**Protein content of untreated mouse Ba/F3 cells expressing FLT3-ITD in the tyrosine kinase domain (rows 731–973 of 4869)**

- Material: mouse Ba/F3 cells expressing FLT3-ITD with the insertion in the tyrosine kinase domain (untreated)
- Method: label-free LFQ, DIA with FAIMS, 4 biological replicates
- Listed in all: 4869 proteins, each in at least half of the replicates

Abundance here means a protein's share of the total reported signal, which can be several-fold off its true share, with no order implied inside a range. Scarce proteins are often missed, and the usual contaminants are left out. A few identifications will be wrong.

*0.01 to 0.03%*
- Acadl Long-chain specific acyl-CoA dehydrogenase, mitochondrial
- Acadvl Very long-chain specific acyl-CoA dehydrogenase, mitochondrial
- Acat1 Acetyl-CoA acetyltransferase, mitochondrial
- Acsl5 Long-chain-fatty-acid--CoA ligase 5
- Actbl2 Beta-actin-like protein 2
- Actr1a Alpha-centractin
- Acy1 Aminoacylase-1
- Akr1c12 Aldo-keto reductase a
- Alad Delta-aminolevulinic acid dehydratase
- Anp32b Acidic leucine-rich nuclear phosphoprotein 32 family member B
- Anxa3 Annexin A3
- Anxa4 Annexin A4
- Ap2a1 AP-2 complex subunit alpha-1
- Aqr RNA helicase aquarius
- Arhgap1 Rho GTPase-activating protein 1
- Arhgef2 Rho guanine nucleotide exchange factor 2
- Arl8a ADP-ribosylation factor-like protein 8A
- Arpc3 Actin-related protein 2/3 complex subunit 3
- Arsb Arylsulfatase B
- Asph Aspartyl/asparaginyl beta-hydroxylase
- Atad3a ATPase family AAA domain-containing protein 3A
- Atox1 Copper transport protein ATOX1
- Atp2a3 Sarcoplasmic/endoplasmic reticulum calcium ATPase 3
- Atp5f1c ATP synthase F(1) complex subunit gamma, mitochondrial
- Atxn2l Ataxin-2-like protein
- Bclaf1 Bcl-2-associated transcription factor 1
- Bid BH3-interacting domain death agonist
- Birc6 Dual E2 ubiquitin-conjugating enzyme/E3 ubiquitin-protein ligase BIRC6
- Blvrb Flavin reductase (NADPH)
- Bzw2 eIF5-mimic protein 1
- C1qbp Complement component 1 Q subcomponent-binding protein, mitochondrial
- Cbx3 Chromobox protein homolog 3
- Cbx5 Chromobox protein homolog 5
- Ccdc6 Coiled-coil domain-containing protein 6
- Cd44 CD44 antigen
- Cdc37 Hsp90 co-chaperone Cdc37
- Cdk12 Cyclin-dependent kinase 12
- Cdk4 Cyclin-dependent kinase 4
- Cdk6 Cyclin-dependent kinase 6
- Cebpz CCAAT/enhancer-binding protein zeta
- Chordc1 Cysteine and histidine-rich domain-containing protein 1
- Ckap5 Cytoskeleton-associated protein 5
- Clint1 Clathrin interactor 1
- Cluh Clustered mitochondria protein homolog
- Cmpk1 UMP-CMP kinase
- Cndp2 Cytosolic non-specific dipeptidase
- Cops2 COP9 signalosome complex subunit 2
- Cops4 COP9 signalosome complex subunit 4
- Coro1c Coronin-1C
- Cox5a Cytochrome c oxidase subunit 5A, mitochondrial
- Cox7a2 Cytochrome c oxidase subunit 7A2, mitochondrial
- Cpsf2 Cleavage and polyadenylation specificity factor subunit 2
- Cpsf6 Cleavage and polyadenylation specificity factor subunit 6
- Cstf1 Cleavage stimulation factor subunit 1
- Ctbp1 C-terminal-binding protein 1
- Ctnnbl1 Beta-catenin-like protein 1
- Ctsb Cathepsin B
- Ctsd Cathepsin D
- Cul2 Cullin-2
- Cyb5b Cytochrome b5 type B
- Cyb5r3 NADH-cytochrome b5 reductase 3
- Dazap1 DAZ-associated protein 1
- Dctn2 Dynactin subunit 2
- Ddt D-dopachrome decarboxylase
- Ddx19a ATP-dependent RNA helicase DDX19A
- Dek Protein DEK
- Dnaja2 DnaJ homolog subfamily A member 2
- Dnajb11 DnaJ homolog subfamily B member 11
- Dnajc8 DnaJ homolog subfamily C member 8
- Dnm1l Dynamin-1-like protein
- Dnm2 Dynamin-2
- Dock10 Dedicator of cytokinesis protein 10
- Dstn Destrin
- Edc4 Enhancer of mRNA-decapping protein 4
- Eif3j1 Eukaryotic translation initiation factor 3 subunit J-A
- Eif3m Eukaryotic translation initiation factor 3 subunit M
- Eif4e Eukaryotic translation initiation factor 4E
- Eif5 Eukaryotic translation initiation factor 5
- Elp1 Elongator complex protein 1
- Emc1 ER membrane protein complex subunit 1
- Erp44 Endoplasmic reticulum resident protein 44
- Esd S-formylglutathione hydrolase
- Esyt1 Extended synaptotagmin-1
- Etf1 Eukaryotic peptide chain release factor subunit 1
- FAM120A Constitutive coactivator of PPAR-gamma-like protein 1
- Fdps Farnesyl pyrophosphate synthase
- Fkbp3 Peptidyl-prolyl cis-trans isomerase FKBP3
- Fubp3 Far upstream element (FUSE) binding protein 3
- G3bp2 Ras GTPase-activating protein-binding protein 2
- Gbe1 1,4-alpha-glucan-branching enzyme
- Gbf1 Golgi-specific brefeldin A-resistance guanine nucleotide exchange factor 1
- Gclm Glutamate--cysteine ligase regulatory subunit
- Gnb2 Guanine nucleotide-binding protein G(I)/G(S)/G(T) subunit beta-2
- Grhpr Glyoxylate reductase/hydroxypyruvate reductase
- Gtf2i General transcription factor II-I
- Gys1 Glycogen [starch] synthase, muscle
- H1-5 Histone H1.5
- Hcfc1 Host cell factor 1
- Hdac1 Histone deacetylase 1
- Hnrnpdl Heterogeneous nuclear ribonucleoprotein D-like
- Hnrnpll Heterogeneous nuclear ribonucleoprotein L-like
- Hnrnpul2 Heterogeneous nuclear ribonucleoprotein U-like protein 2
- Hp1bp3 Heterochromatin protein 1-binding protein 3
- Hsd17b10 3-hydroxyacyl-CoA dehydrogenase type-2
- Hsd17b4 Peroxisomal multifunctional enzyme type 2
- Hspa14 Heat shock 70 kDa protein 14
- Iars2 Isoleucine--tRNA ligase, mitochondrial
- Igf1r Insulin-like growth factor 1 receptor
- Igfbp4 Insulin-like growth factor-binding protein 4
- Kdm4a Lysine-specific demethylase 4A
- Kif15 Kinesin-like protein KIF15
- Kif5b Kinesin-1 heavy chain
- Kpna3 Importin subunit alpha-4
- Lbr Delta(14)-sterol reductase LBR
- Lig1 DNA ligase 1
- Lmnb2 Lamin-B2
- Lnpep Leucyl-cystinyl aminopeptidase
- Lrpap1 Alpha-2-macroglobulin receptor-associated protein
- Luc7l2 Putative RNA-binding protein Luc7-like 2
- Mapk14 Mitogen-activated protein kinase 14
- Metap1 Methionine aminopeptidase 1
- Mri1 Methylthioribose-1-phosphate isomerase
- Msh6 DNA mismatch repair protein Msh6
- Mta2 Metastasis-associated protein MTA2
- Mtap S-methyl-5'-thioadenosine phosphorylase
- Mtrex Exosome RNA helicase MTR4
- Myo1g Unconventional myosin-Ig
- Naa10 N-alpha-acetyltransferase 10
- Nap1l4 Nucleosome assembly protein 1-like 4
- Napa Alpha-soluble NSF attachment protein
- Nat10 RNA cytidine acetyltransferase
- Nbeal2 Neurobeachin-like protein 2
- Ncbp1 Nuclear cap-binding protein subunit 1
- Ndufv1 NADH dehydrogenase [ubiquinone] flavoprotein 1, mitochondrial
- Nherf1 Na(+)/H(+) exchange regulatory cofactor NHE-RF1
- Noc2l NOC2 like nucleolar associated transcriptional repressor
- Nolc1 Nucleolar and coiled-body phosphoprotein 1
- Npm3 Nucleoplasmin-3
- Nsfl1c NSFL1 cofactor p47
- Nt5c 5'(3')-deoxyribonucleotidase, cytosolic type
- Nt5c3a Cytosolic 5'-nucleotidase 3A
- Nudt21 Cleavage and polyadenylation specificity factor subunit 5
- Nup210 Nuclear pore membrane glycoprotein 210
- Nup62 Nuclear pore glycoprotein p62
- Nup98 Nuclear pore complex protein Nup98-Nup96
- Otub1 Ubiquitin thioesterase OTUB1
- Pafah1b1 Platelet-activating factor acetylhydrolase IB subunit beta
- Pcmt1 Protein-L-isoaspartate(D-aspartate) O-methyltransferase
- Pdha1 Pyruvate dehydrogenase E1 component subunit alpha, somatic form, mitochondrial
- Pdlim5 PDZ and LIM domain protein 5
- Pds5b Sister chromatid cohesion protein PDS5 homolog B
- Pes1 Pescadillo homolog
- Pitpna Phosphatidylinositol transfer protein alpha isoform
- Pitpnb Phosphatidylinositol transfer protein beta isoform
- Plaa Phospholipase A-2-activating protein
- Pnp Purine nucleoside phosphorylase
- Pold1 DNA polymerase delta catalytic subunit
- Polr2a DNA-directed RNA polymerase II subunit RPB1
- Polr2b DNA-directed RNA polymerase II subunit RPB2
- Ppm1g Protein phosphatase 1G
- Prdx2 Peroxiredoxin-2
- Prkacb cAMP-dependent protein kinase catalytic subunit beta
- Prmt1 Protein arginine N-methyltransferase 1
- Prmt5 Protein arginine N-methyltransferase 5
- Prpf6 Pre-mRNA-processing factor 6
- Psap Prosaposin
- Psmb1 Proteasome subunit beta type-1
- Psmb6 Proteasome subunit beta type-6
- Psmb7 Proteasome subunit beta type-7
- Psmd14 26S proteasome non-ATPase regulatory subunit 14
- Psmd5 26S proteasome non-ATPase regulatory subunit 5
- Psme2 Proteasome activator complex subunit 2
- Ptbp3 Polypyrimidine tract-binding protein 3
- Ptges3 Prostaglandin E synthase 3
- Pycr2 Pyrroline-5-carboxylate reductase 2
- Rab5c Ras-related protein Rab-5C
- Rnh1 Ribonuclease inhibitor
- Rnmt mRNA cap guanine-N(7) methyltransferase
- Rpa1 Replication protein A 70 kDa DNA-binding subunit
- Rpl30 Large ribosomal subunit protein eL30
- Rps23 Small ribosomal subunit protein uS12
- Rttn Rotatin
- S100a11 Protein S100-A11
- Sar1a Small COPII coat GTPase SAR1A
- Sarnp SAP domain-containing ribonucleoprotein
- Sart1 U4/U6.U5 tri-snRNP-associated protein 1
- Scd2 Stearoyl-CoA desaturase 2
- Scp2 Sterol carrier protein 2
- Sec23b Protein transport protein Sec23B
- Sf1 Splicing factor 1
- Sf3b5 Splicing factor 3B subunit 5
- Skp1 S-phase kinase-associated protein 1
- Slc25a13 Electrogenic aspartate/glutamate antiporter SLC25A13, mitochondrial
- Slc2a1 Solute carrier family 2, facilitated glucose transporter member 1
- Smarcd2 SWI/SNF-related matrix-associated actin-dependent regulator of chromatin subfamily D member 2
- Snrnp70 U1 small nuclear ribonucleoprotein 70 kDa
- Snrpa U1 small nuclear ribonucleoprotein A
- Snrpa1 U2 small nuclear ribonucleoprotein A'
- Snrpc U1 small nuclear ribonucleoprotein C
- Snrpd1 Small nuclear ribonucleoprotein Sm D1
- Snx1 Sorting nexin-1
- Snx2 Sorting nexin-2
- Son Protein SON
- Spcs2 Signal peptidase complex subunit 2
- Sri Sorcin
- Srp72 Signal recognition particle subunit SRP72
- Srpk1 SRSF protein kinase 1
- Srrt Serrate RNA effector molecule homolog
- Srsf6 Serine/arginine-rich splicing factor 6
- Ssr4 Translocon-associated protein subunit delta
- Stat3 Signal transducer and activator of transcription 3
- Stt3b Dolichyl-diphosphooligosaccharide--protein glycosyltransferase subunit STT3B
- Sucla2 Succinate--CoA ligase [ADP-forming] subunit beta, mitochondrial
- Suclg2 Succinate--CoA ligase [GDP-forming] subunit beta, mitochondrial
- Sun2 SUN domain-containing protein 2
- Swap70 Switch-associated protein 70
- Sympk Symplekin
- Tcof1 Treacle protein
- Tes Testin
- Tfrc Transferrin receptor protein 1
- Thop1 Thimet oligopeptidase
- Timm13 Mitochondrial import inner membrane translocase subunit Tim13
- Tjp2 Tight junction protein 2
- Tmed10 Transmembrane emp24 domain-containing protein 10
- Trnt1 CCA tRNA nucleotidyltransferase 1, mitochondrial
- Txndc5 Thioredoxin domain-containing protein 5
- Txnrd1 Thioredoxin reductase 1, cytoplasmic
- U2surp U2 snRNP-associated SURP motif-containing protein
- Uba6 Ubiquitin-like modifier-activating enzyme 6
- Ube2v1 Ubiquitin-conjugating enzyme E2 variant 1
- Ubr5 E3 ubiquitin-protein ligase UBR5
- Ubtf Nucleolar transcription factor 1
- Uhrf1 E3 ubiquitin-protein ligase UHRF1
- Uqcr10 Cytochrome b-c1 complex subunit 9
- Uqcrc2 Cytochrome b-c1 complex subunit 2, mitochondrial
- Urb1 Nucleolar pre-ribosomal-associated protein 1
- Usp9x Ubiquitin carboxyl-terminal hydrolase 9X
- Vasp Vasodilator-stimulated phosphoprotein
- Vat1 Synaptic vesicle membrane protein VAT-1 homolog
- Vps4b Vacuolar protein sorting-associated protein 4B
- Was Actin nucleation-promoting factor WAS
- Wdr12 Ribosome biogenesis protein WDR12
- Ywhab 14-3-3 protein beta/alpha